**60S ribosomal protein L37a (RPL37A) in Equus caballus**

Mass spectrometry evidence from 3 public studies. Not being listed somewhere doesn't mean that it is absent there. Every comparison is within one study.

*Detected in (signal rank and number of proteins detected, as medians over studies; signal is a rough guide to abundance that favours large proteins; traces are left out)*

- articular cartilage	rank 580 of 3000 (1 study)
- myofibroblasts	rank 1800 of 3200 (1 study)
- common digital extensor tendon	rank 2600 of 3800 (1 study)
- superficial digital flexor tendon	rank 2900 of 4600 (1 study)